SM 44:0;O2

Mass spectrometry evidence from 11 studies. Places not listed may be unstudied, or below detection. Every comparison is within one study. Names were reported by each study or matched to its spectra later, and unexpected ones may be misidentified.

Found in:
  blood serum (Homo sapiens); 3 studies
  blood serum (Bos taurus); 1 study
  22Rv1 cells (Homo sapiens); 1 study
  induced pluripotent stem cells (Homo sapiens); 1 study
  definitive endoderm (Homo sapiens); 1 study
  anterior foregut endoderm (Homo sapiens); 1 study
  lung progenitor cells (Homo sapiens); 1 study
  superior frontal white matter (Homo sapiens); 1 study
  superior parietal white matter (Homo sapiens); 1 study
  blood serum (Mus musculus); 1 study
  bone marrow-derived macrophages (Mus musculus); 1 study
  blood serum (Oncorhynchus mykiss); 1 study
  blood serum (Rattus norvegicus); 1 study